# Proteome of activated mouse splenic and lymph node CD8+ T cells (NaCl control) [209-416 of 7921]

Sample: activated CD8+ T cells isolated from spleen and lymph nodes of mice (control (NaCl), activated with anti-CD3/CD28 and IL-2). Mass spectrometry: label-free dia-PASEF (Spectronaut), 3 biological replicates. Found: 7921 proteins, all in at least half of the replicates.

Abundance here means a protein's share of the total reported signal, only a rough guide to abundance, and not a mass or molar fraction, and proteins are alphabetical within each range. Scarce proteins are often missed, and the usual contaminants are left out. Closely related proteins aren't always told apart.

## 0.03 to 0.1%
  Aco2
  Acta2
  Actr2
  Actr3
  Adh5
  Adss2
  Ahcy
  Ahsa1
  Ak2
  Akr1b1
  Anp32a
  Anp32b
  Arpc3
  Atp5f1c
  Atp5f1d
  Atp5pd
  Bax
  Brix1
  Btf3
  Bub3
  C1qbp
  Cacybp
  Cad
  Calm1/Calm2/Calm3
  Capg
  Capzb
  Casp3
  Cbx3
  Cct5
  Cct7
  Cdc37
  Cltc
  Cs
  Csde1
  Csnk2a1
  Dazap1
  Dbi
  Ddt
  Ddx18
  Ddx39a
  Ddx39b
  Dhx9
  Dnaja1
  Dnaja2
  Eif1a
  Eif2a
  Eif2s2
  Eif2s3x
  Eif3a
  Eif3b
  Eif3g
  Eif3l
  Eif3m
  Eif4a3
  Eif4b
  Eif4g1
  Eif5
  Etf1
  Ewsr1
  Ezr
  Fasn
  Fkbp1a
  Flna
  Fubp1
  G3bp1
  Gdi2
  Gm49804
  Got1
  Gpi
  Grpel1
  Gspt1
  Gstp1
  Gzmb
  H1-2
  H1-4
  Hint1
  Hnrnpa0
  Hnrnpf
  Hnrnpl
  Hnrnpm
  Hprt1
  Hsp90b1
  Hspa2
  Hspa4
  Hsph1
  Ifi47
  Ipo5
  Jpt1
  Khsrp
  Lmnb1
  Luc7l2
  Lyar
  Mapre1
  Mat2a
  Matr3
  Mcm2
  Mcm5
  Mcm6
  Mrpl12
  Mrto4
  Myh9
  Myl12a
  Nolc1
  Nono
  Nop2
  Nop56
  Nop58
  Nsfl1c
  Ostf1
  P4hb
  Paics
  Pak2
  Pdcd5
  Pdlim1
  Pebp1
  Pfkp
  Pgd
  Phb1
  Phb2
  Ppib
  Ppp1ca
  Ppp1cc
  Ppp2cb
  Ppp2r1a
  Prdx1
  Prdx3
  Prdx6
  Prkcsh
  Prmt1
  Prps1
  Psma4
  Psma7
  Psmc1
  Psmc2
  Psmc3
  Psmc4
  Psmd11
  Psmd4
  Psme3
  Ptpn6
  Puf60
  Qars1
  Ranbp1
  Rangap1
  Rbbp7
  Rdx
  Rpl10a
  Rpl17
  Rpl19
  Rpl26
  Rpl32
  Rpl37a
  Rpl38
  Rpl5
  Rps11
  Rps15
  Rps20
  Rps26
  Rps27
  Rrm1
  Ruvbl1
  Ruvbl2
  Sar1a
  Septin11
  Septin7
  Serbp1
  Sf1
  Sf3b2
  Sh3kbp1
  Shmt1
  Slc25a3
  Slc25a5
  Snrnp70
  Snrpd3
  Snrpe
  Srrm2
  Srsf7
  Ssb
  Ssrp1
  Stat1
  Stmn1
  Sub1
  Sugt1
  Sumo3
  Supt16h
  Syncrip
  Tcof1
  Tcp1
  Tfrc
  Thrap3
  Thy1
  Tmsb10
  Top2a
  Tpm4
  Tpt1
  Trap1
  Tubb1
  Tufm
  U2af1
  U2af2
  Uba1
  Ube2i
  Ube2l3
  Umps
  Vars1
  Wdr1
  Ywhag
  Ywhah